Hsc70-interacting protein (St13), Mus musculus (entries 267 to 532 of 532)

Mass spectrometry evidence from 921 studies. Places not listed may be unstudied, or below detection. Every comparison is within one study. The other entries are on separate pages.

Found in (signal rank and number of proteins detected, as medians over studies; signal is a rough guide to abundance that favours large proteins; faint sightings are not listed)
pelvis  #860 of 6100 (1 study)
colon epithelium (Mus musculus with Citrobacter rodentium)  #870 of 6300 (1 study)
rectus femoris muscle  #570 of 2700 (1 study)
bone marrow-derived macrophages (Mus musculus with Mycobacterium avium)  #510 of 2100 (1 study)
kidney cortex  #460 of 1700 (2 studies, 330 to 580)
aorta  #580 of 2800 (6 studies, 490 to 1000)
primary neurons  #790 of 5000 (2 studies, 480 to 1100)
cortical projection neurons  #420 of 1400 (1 study)
aortic root  #550 of 2400 (1 study)
medial forebrain bundle  #430 of 1500 (1 study)
skeletal muscle  #640 of 3200 (16 studies, middle half 500 to 820)
colon  #650 of 3300 (12 studies, middle half 420 to 820)
spinal cord macrophages  #1000 of 8400 (1 study)
colonic mucus  #450 of 1500 (1 study)
caudate putamen  #450 of 1500 (1 study)
intestinal epithelial cells  #1000 of 7300 (1 study)
glomerulus  #770 of 4200 (5 studies, 330 to 810)
frontal cortex  #640 of 2800 (2 studies, 600 to 670)
B cells  #940 of 6000 (3 studies, 480 to 1000)
ventral mesencephalon  #460 of 1500 (1 study)
blood plasma  #500 of 1700 (2 studies, 350 to 660)
small mesenteric artery  #400 of 1100 (1 study)
T-cell blasts  #790 of 4100 (1 study)
blood basophils  #760 of 3700 (1 study)
heart left ventricle  #630 of 2500 (8 studies, middle half 480 to 770)
muscle satellite cells  #650 of 2700 (1 study)
intestinal dendritic cells  #300 of 580 (1 study)
gastrocnemius muscle  #700 of 3100 (6 studies, 280 to 1400)
extensor digitorum longus muscle  #750 of 3400 (2 studies, 620 to 870)
LSK hematopoietic stem and progenitor cells  #500 of 1500 (1 study)
forepaw  #760 of 3500 (1 study)
suprachiasmatic nucleus  #510 of 1500 (1 study)
colon (Mus musculus with Citrobacter rodentium)  #900 of 4700 (1 study)
superior mesenteric artery  #660 of 2400 (1 study)
Purkinje cells  #690 of 2600 (1 study)
cecum  #870 of 4200 (1 study)
flexor digitorum brevis muscle  #550 of 1700 (1 study)
kidney (Mus musculus with Mouse kidney parvovirus)  #620 of 2100 (1 study)
colon epithelial cells  #940 of 4700 (5 studies, 300 to 1800)
tear fluid  #500 of 1300 (2 studies)
gonadal white adipose tissue  #460 of 1000 (1 study)
small intestine epithelium  #930 of 4200 (2 studies, 820 to 1000)
ascites  #550 of 1500 (2 studies, 490 to 600)
motor cortex  #650 of 2100 (1 study)
middle cerebral artery  #470 of 1100 (1 study)
monocytic MDSCs  #620 of 1900 (1 study)
pancreatic ductal adenocarcinoma xenograft (Homo sapiens with Mus musculus)  #770 of 2800 (1 study)
hippocampal slice culture  #630 of 1800 (1 study)
cardiac endothelial cells  #690 of 2100 (1 study)
Hoxb8-derived neutrophils  #940 of 3900 (1 study)
glomerular endothelial cells  #970 of 4000 (1 study)
calvaria  #1000 of 4600 (1 study)
muscle-tendon junction  #940 of 3400 (1 study)
TtT/GF cells  #730 of 2000 (1 study)
skeletal muscle endothelial cells  #470 of 810 (1 study)
alveolar type 2 cells  #1000 of 3700 (1 study)
liver-recruited macrophages  #1100 of 4600 (1 study)
bronchoalveolar lavage fluid  #730 of 1900 (2 studies, 600 to 850)
circle of Willis  #1100 of 4000 (1 study)
heart infarct border zone  #910 of 2900 (1 study)
rod photoreceptors  #550 of 1100 (1 study)
colon crypt stem cells  #680 of 1600 (1 study)
mammary xenograft tumor (Homo sapiens with Mus musculus)  #1500 of 8100 (1 study)
bone marrow neutrophils  #1100 of 3700 (4 studies, 410 to 1100)
cochlea  #620 of 1300 (1 study)
KP-1 cells  #1100 of 3600 (1 study)
lung endothelial cells  #540 of 900 (1 study)
synovial fluid  #800 of 2000 (1 study)
tibialis anterior muscle  #820 of 2000 (3 studies, 430 to 1100)
dorsal root ganglion macrophages  #820 of 1900 (1 study)
ear dermis  #850 of 2000 (1 study)
triceps brachii muscle  #860 of 2000 (1 study)
medial prefrontal cortex  #950 of 2400 (1 study)
aortic arch  #870 of 1900 (2 studies, 660 to 1100)
pulmonary artery smooth muscle cells  #930 of 2200 (1 study)
cortical thymic epithelial cells  #1100 of 2900 (1 study)
lacrimal gland  #770 of 1500 (1 study)
back skin dermis  #880 of 1900 (1 study)
colon absorptive progenitor cells  #840 of 1600 (1 study)
intestinal crypts  #1300 of 3800 (2 studies, 170 to 2400)
mesangial cells  #1200 of 3500 (1 study)
urine  #960 of 2000 (1 study)
cerebral microvessels  #1000 of 2300 (1 study)
colon enterocytes  #850 of 1500 (1 study)
dentate gyrus  #1400 of 3800 (2 studies, 1300 to 1600)
gastric epithelial cells  #1600 of 4400 (1 study)
saliva  #1300 of 2700 (1 study)
cerebrospinal fluid  #1300 of 2200 (3 studies, 900 to 1300)
tendon  #1800 of 3600 (1 study)
hippocampal graft (Homo sapiens with Mus musculus)  #3500 of 7600 (1 study)

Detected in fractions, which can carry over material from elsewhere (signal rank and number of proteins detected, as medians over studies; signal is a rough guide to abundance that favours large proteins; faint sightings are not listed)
MIN6 cells, extracellular vesicles  #66 of 1100 (1 study)
stem cells, chromatin  #150 of 4300 (1 study)
C2C12 cells, cytoplasm  #190 of 6900 (1 study)
MH-S cells, extracellular vesicles  #160 of 4300 (1 study)
small intestinal epithelial cells, cytosol  #170 of 4900 (1 study)
Neuro-2a cells, soluble fraction  #100 of 1300 (1 study)
brain microvessels, microvascular fragments  #310 of 9100 (1 study)
cancer-associated fibroblasts, culture medium  #200 of 3400 (1 study)
E0771 LM2 cells, plasma membrane  #200 of 3300 (1 study)
mesothelial cells, cytosol  #230 of 4200 (1 study)
dental epithelium, nucleus  #160 of 2000 (1 study)
gonadal white adipocytes, culture medium  #310 of 6900 (1 study)
cortical neuron neurites, neurites  #260 of 4500 (1 study)
Renca cells, extracellular vesicles  #110 of 840 (1 study)
frontal cortex, synaptosomes  #220 of 3000 (1 study)
embryonic stem cells, cytosol  #250 of 3300 (1 study)
hepatic stellate cells, cytosol  #250 of 3100 (1 study)
Tm1 cells, culture medium  #140 of 940 (1 study)
bone marrow, cytoplasm  #390 of 7300 (1 study)
iKras PDAC cells, OOPS organic phase  #240 of 2600 (1 study)
cortical neuron soma, soma  #360 of 5800 (1 study)
MC3T3-E1 osteoblasts, extracellular vesicles  #120 of 650 (1 study)
Melan-a cells, culture medium  #140 of 850 (1 study)
hippocampus, soluble fraction  #200 of 1500 (1 study)
B16-F1 cells, extracellular vesicles  #200 of 1500 (1 study)
hippocampus, cytosol  #470 of 7800 (1 study)
liver, post-nuclear supernatant  #330 of 3800 (1 study)
cortical neurons, membranes  #250 of 2100 (1 study)
B16-F10 cells, extracellular vesicles  #210 of 1400 (2 studies, 170 to 250)
embryonic fibroblasts, culture medium  #290 of 2300 (2 studies, 100 to 470)
astrocytes, culture medium  #360 of 3400 (1 study)
cortical cultures, culture medium (Mus musculus with Human alphaherpesvirus 1)  #320 of 2600 (1 study)
cerebral cortex, cytosol  #570 of 8200 (1 study)
skeletal muscle, cytosol  #240 of 1500 (1 study)
embryonic fibroblasts, cytoplasm  #280 of 2000 (1 study)
9091 pancreatic cancer cells, culture medium  #340 of 2700 (1 study)
cortical cultures, culture medium  #330 of 2500 (1 study)
bone marrow neutrophils, neutrophil extracellular traps (Mus musculus with SFTS virus)  #440 of 4200 (1 study)
retina outer nuclear layer, outer nuclear layer  #380 of 3200 (1 study)
dental epithelium, cytoplasm  #190 of 790 (1 study)
RAW264.7 cells, exosomes  #200 of 790 (1 study)
retina photoreceptor segments, photoreceptor segments  #390 of 3000 (1 study)
pancreatic cancer cells, culture medium  #380 of 2800 (1 study)
T-cell blasts, exosomes  #430 of 3500 (1 study)
kidney, nuclear extract  #620 of 7200 (1 study)
triceps brachii muscle, soluble fraction  #200 of 720 (1 study)
dermal microvascular endothelial cells, extracellular vesicles  #440 of 3300 (1 study)
liver, cytoplasm  #650 of 6600 (1 study)
lung, nuclear extract  #700 of 7400 (1 study)
primary hepatocytes, culture medium  #450 of 2900 (1 study)
bone marrow neutrophils, neutrophil extracellular traps  #580 of 4600 (1 study)
cultured cancer cell lines, extracellular vesicles  #320 of 1400 (1 study)
3T3-J2 fibroblasts, culture medium  #290 of 1100 (1 study)
epiblast stem cells, chromatin  #560 of 4000 (1 study)
primary myoblasts, cytoplasm  #560 of 3800 (1 study)
striatum, synaptic membranes  #510 of 3000 (1 study)
testis, 80S ribosomes  #350 of 1400 (1 study)
4T1 cells, extracellular vesicles  #320 of 1100 (1 study)
B16-F1R2 cells, extracellular vesicles  #380 of 1500 (1 study)
skeletal muscle, soluble fraction  #550 of 3100 (1 study)
cerebral cortex, synaptosomes  #900 of 8100 (1 study)
gastrocnemius muscle, soluble fraction  #660 of 4300 (1 study)
brain endothelial cells, extracellular vesicles  #710 of 4900 (1 study)
MC38 cells, culture medium  #430 of 1800 (1 study)
inferior colliculus, synaptosome-enriched P2 fraction  #740 of 4700 (1 study)
brain, synaptoneurosomes  #710 of 4300 (1 study)
hippocampus, P2 membrane fraction  #600 of 2900 (1 study)
cerebral cortex, synaptoneurosomes  #1100 of 8600 (1 study)
striatum, synaptosomes  #1000 of 7800 (1 study)
brain, extracellular vesicles  #650 of 2900 (2 studies, 620 to 670)
8661 pancreatic cancer cells, culture medium  #620 of 2600 (1 study)
striatum synaptosomes, synaptosomes  #610 of 2500 (1 study)
small intestinal epithelial cells, membranes  #970 of 6400 (1 study)
SCLC cells, extracellular vesicles  #590 of 2300 (1 study)
hippocampus, synaptosomes  #690 of 3100 (5 studies, 530 to 1100)
liver, extracellular matrix  #660 of 2800 (1 study)
mesothelial cells, membranes  #980 of 6000 (1 study)
embryonic fibroblasts, membranes  #790 of 3700 (1 study)
brain, mitochondria  #730 of 3100 (1 study)
early differentiated embryonic stem cells, chromatin  #860 of 4200 (1 study)
brain and spinal cord, myelin  #890 of 4400 (1 study)
iKras PDAC cells, RNA-bound proteins (OOPS interface)  #700 of 2600 (1 study)
liver, membranes  #810 of 3500 (1 study)
bone marrow, membranes  #1300 of 8500 (1 study)
liver, mitochondria  #730 of 2700 (1 study)
embryonic stem cells, nucleus  #1000 of 5400 (2 studies)
T-cell blasts, T-cell immunological synaptosomes  #820 of 3300 (1 study)
brain, synaptic vesicles  #810 of 3100 (1 study)
synaptosomes  #800 of 3000 (1 study)
embryonic stem cells, chromatin  #880 of 3500 (3 studies, 810 to 890)
liver, nuclear extract  #1200 of 6500 (1 study)
cerebellum, synaptic membranes  #840 of 3000 (1 study)
heart, mitochondria  #840 of 3000 (1 study)
hepatic stellate cells, membranes  #990 of 3900 (1 study)
GT1-7 cells, light organelle pellet  #1000 of 3500 (1 study)
C2C12 cells, nucleus  #1400 of 5800 (1 study)
spinal cord, insoluble fraction  #1100 of 3800 (1 study)
heart left ventricle, soluble fraction  #1400 of 5500 (1 study)

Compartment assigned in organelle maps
cytosol  E14TG2a cells, RAW264.7 cells

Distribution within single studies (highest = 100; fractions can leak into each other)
germinal vesicle oocytes 100, metaphase II oocytes 89, 2-cell embryo 84, 1-cell embryo 72, down to blastocyst 29
thymus 100, spleen 73, lung 41, kidney 25
late 2-cell embryo 100, 4-cell embryo 94, late 1-cell embryo 93, MII oocytes 89, down to blastocyst 30
skeletal muscle 100, muscle-tendon junction 80, tendon 34
gonadal adipose tissue 100, subcutaneous white adipose tissue 80, kidney 66, liver 61, down to spleen 12
dorsal root ganglion 100, sciatic nerve 80, dorsal spinal cord 63, paw skin 45
fractions of neural stem cells: cytosol 100, whole 58, nucleus 9
cone photoreceptors 100, retina 76, rod photoreceptors 40
fractions of 4T1 cells: large extracellular vesicles 100, 2800 g pellet 99, small extracellular vesicles 91, blebbisomes 54, down to motile vesicles 38

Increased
activated vs naive, in primary B cells from mouse lymph nodes: 2.7-fold (n=3)
LPS and IL-4 (24 h) vs naive, in CD19+ B cells sorted from lymph nodes of adult C57BL/6 mice: 1.8-fold (n=3)
anti-IgM (40 h) vs naive, in B cells purified from lymph nodes of adult C57BL/6 mice: 2-fold (n=3)
anti-IgM + anti-CD40 (40 h) vs naive, in B cells purified from lymph nodes of adult C57BL/6 mice: 1.9-fold (n=3)
anti-IgM + anti-CD40 + IL-4 (40 h) vs naive, in B cells purified from lymph nodes of adult C57BL/6 mice: 1.7-fold (n=3)
H. pylori gavage (4 weeks) vs water gavage, in serum of mice: 22-fold (n=6)
Candida albicans infection (5 days) vs PBS injection, in flow-sorted bone marrow neutrophils of adult mice: 1.6-fold (n=3)
12 weeks high-fat diet vs chow diet, in wild type, in brown adipose tissue of mice: 1.6-fold (n=4)
18 months vs 3 months of age, A30P transgenic, in cerebrospinal fluid of mice: 2.4-fold (n=6)
neonatal vs normal-hearing adult, in cochleae of male BALB/c mice vs cochleae of adult male BALB/c mice: 3-fold (n=3)
heterozygous Chchd10 mutant knock-in vs wild type, in heart tissue of mice: 1.9-fold (n=4)
MYC-driven hepatocellular carcinoma (MYC on) vs normal liver (MYC off), in liver of LAP-tTA/tetO-MYC mice: 1.6-fold (n=9)
IgE and IL-4 vs untreated, in cultured primary mouse mast cells: 1.5-fold (n=4)
postnatal day 5 vs day 2, in oocytes isolated from mouse ovaries: 1.8-fold (n=6)
IFN-γ activation vs resting, in phagosomes isolated from RAW264.7 mouse macrophages: 3.7-fold (n=3)
early pachytene vs zygotene spermatocytes, in sorted male germ cells from mouse testis: 3.3-fold (n=3)

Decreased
low-quality vs standard-quality feeder layer, medium at 6 h, in conditioned medium of lethally irradiated mouse 3T3-J2 fibroblast feeder cells: 1.6-fold (n=3)
Myc knockout vs control, in splenic follicular B cells from mice, sorted and activated in culture with anti-IgM and IL-4 for 24 h: 1.8-fold (n=3)
blastocyst vs full-grown oocyte, in blastocysts from C57BL/6J female x PWK/PhJ male mice, cultured in vitro from 8-cell embryos vs full-grown oocytes of C57BL/6J female mice: 7.3-fold (n=2)
Compound 27 Elovl1 inhibitor (7 days) vs vehicle, in membrane fraction of bone marrow cells from INR leukemic mice co-cultured with bone marrow endothelial cells: 3.7-fold (n=3)
insulin (10 nM, 6 h) vs untreated, in conditioned serum-free medium of differentiated C2C12 myotubes: 1.7-fold (n=5)
wild-type C. rodentium-attached cells (6 dpi) vs uninfected, in EpCAM+ colonic epithelial cells sorted from distal colon of C57BL/6 mice: 1.5-fold (n=3)
CRM12 C. rodentium-attached cells (6 dpi) vs uninfected, in EpCAM+ colonic epithelial cells sorted from distal colon of C57BL/6 mice: 1.6-fold (n=3)
C. rodentium-attached vs non-attached cells, CRM12 infection at 6 dpi, in EpCAM+ colonic epithelial cells sorted from distal colon of C57BL/6 mice: 1.4-fold (n=3)
8 weeks high-fat diet vs 8 weeks regular chow, in epididymal visceral white adipose tissue of mice: 3-fold (n=5)
4 weeks high-fat diet then 4 weeks chow vs 8 weeks regular chow, in epididymal visceral white adipose tissue of mice: 2.1-fold (n=5)
Elp3 knockout vs control, both with 50 nM rapamycin, in mouse EPP2 pancreatic cancer cells with doxycycline-induced Cas9: 1.5-fold (n=5)
Rbm20 P635L knock-in vs wild type, in NP-40 soluble fraction of left ventricles of 14-17 week old mice: 1.3-fold (n=6)
Rbm20 R636Q knock-in vs wild type, in NP-40 soluble fraction of left ventricles of 14-17 week old mice: 1.3-fold (n=6)
day 4 neutrophils vs day 0 progenitors, control cells, in neutrophils differentiated from mouse Hoxb8 cells for 4 days vs mouse Hoxb8 cell-derived progenitors, before differentiation: 3.3-fold (n=3)
Slc33a1 knockout with empty vector vs Slc33a1 cDNA add-back, in Slc33a1 knockout KPK mouse lung cancer cells: 1.3-fold (n=3)
postnatal day 30 vs postnatal day 1, wild type, in whole lenses of postnatal day 30 C57BL/6J mice vs whole lenses of postnatal day 1 C57BL/6J mice: 2.3-fold (n=3)
DEN-induced tumor vs saline-treated liver, in mitochondria isolated from liver of adult C3H/HeJ mice: 2.6-fold (n=8)
Apc/Smad4 intestinal cancer cachexia vs wild-type littermates, females, in liver of C57BL/6N-background mice: 1.3-fold (n=2)
SEKI melanoma xenograft cachexia vs tumour-free controls, females, in liver of BALB/c nude mice: 1.3-fold (n=2)
SEKI melanoma xenograft cachexia vs tumour-free controls, males, in liver of BALB/c nude mice: 1.3-fold (n=2)
8F mini-oocytes (day 21) vs in vivo fully grown oocytes, in oocyte-like cells (mini-oocytes) induced in culture from mouse embryonic stem cells vs fully grown oocytes collected from ovaries of mice: 1.8-fold (n=3)
24 h 2D culture of primary hepatocytes vs whole liver, in primary hepatocytes isolated from liver of adult male C57BL/6NTac mice and 2D-cultured vs liver of adult male C57BL/6NTac mice: 1.9-fold (n=8)
DMXAA (4 h) vs DMSO, in serum-free conditioned medium of mouse RAW264.7 macrophage cells: 2.1-fold (n=3)
zygotene vs leptotene spermatocytes, in sorted male germ cells from mouse testis: 1.6-fold (n=3)
human aromatase overexpression (AROM+) vs wild type, in testis of 11-month-old male mice: 1.6-fold (n=3)
Mov10l1 conditional knockout vs littermate control, in testes of adult mice: 1.5-fold (n=5)
NHWD870 (4 mg/kg, 3 weeks) vs untreated, in testis of six-week-old male C57 mice: 1.4-fold (n=3)

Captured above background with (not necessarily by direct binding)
doxycycline-induced V2 complementation vs no doxycycline, in BiCAP GFP-trap pull-downs of FAM134B1-Venus fragment complexes from C2C12 myotubes: 2-fold (n=4)
anti-Menin pull-down vs control IgG pull-down, in cerebral cortex of E18.5 mouse embryos: quantified only in Menin IP (n=2)
wild-type bait pull-down vs control pull-down, in affinity pull-downs from cultured mouse cells: 13-fold (n=3)
wild-type Morc3-3xFLAG rescue pull-down vs untagged control pull-down, in anti-FLAG pull-downs from crosslinked chromatin of mouse embryonic stem cells: quantified only in Morc3 wt rescue (n=3)
APEX2 labeling vs APEX2-negative control, in streptavidin pull-downs from striatum of adult mice with APEX2 expressed in dopaminergic neurons: quantified only in Str APEX2 (n=4)
APEX2 labeling vs APEX2-negative control, in streptavidin pull-downs from ventral midbrain of adult mice with APEX2 expressed in dopaminergic neurons: 9.9-fold (n=4)

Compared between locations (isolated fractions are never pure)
MoVes vs small EVs, in extracellular vesicles from mouse 4T1 breast cancer cells: 2.1-fold lower (n=3)
MoVes vs large EVs, in extracellular vesicles from mouse 4T1 breast cancer cells: 3-fold lower (n=3)
brain capillary fraction vs whole brain lysate, in Mus musculus: 4.1-fold lower (n=4)
cerebellum vs hippocampus, males, in Mus musculus synaptic membranes: 3.7-fold higher (n=4)
dorsal spinal cord vs dorsal root ganglia, in Mus musculus: 1.5-fold lower (n=6)
kidney vs liver, ZT4, in Mus musculus nuclear extract: 2.5-fold higher (n=3)
kidney vs liver, ZT7, in Mus musculus nuclear extract: 1.9-fold higher (n=3)
lung vs liver, in Mus musculus membranes: 6.8-fold lower (n=3)
lung vs liver, ZT7, in Mus musculus nuclear extract: 1.5-fold higher (n=3)
nucleus vs whole cell input, in mouse neural stem cells: 6-fold lower (n=4)
nucleus vs cytosol, in mouse neural stem cells: 11-fold lower (n=4)
sorted mast cells vs total peritoneal exudate cells, in Mus musculus: 1.7-fold higher (n=6)
epithelial cell-enriched fraction vs whole jejunum tissue, in Mus musculus: 1.7-fold lower (n=9)
exosomes vs parental cell lysate, in Mus musculus T-cell blasts: 2.7-fold higher (n=3)
tendon vs central muscle, in soleus muscle of mice, dissected into parts: 2.5-fold lower (n=4)
tendon vs muscle-tendon junction, in soleus muscle of mice, dissected into parts: 2.3-fold lower (n=4)

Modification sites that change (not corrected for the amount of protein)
S51 phosphorylation (Q99L47): high KCl (56 mM, 5 min) vs low KCl (5.6 mM, 5 min), in cultured hippocampal neurons from mouse embryos (DIV21): 2.6-fold higher (n=4)
S51 phosphorylation (Q99L47): pilocarpine-induced status epilepticus vs mock treatment, both 4 h after, diazepam given to both, in hippocampus of adult male C57BL/6N mice: 2.3-fold higher (n=4)
T55 phosphorylation (Q99L47): pilocarpine-induced status epilepticus vs mock treatment, both 4 h after, diazepam given to both, in hippocampus of adult male C57BL/6N mice: 2.1-fold higher (n=4)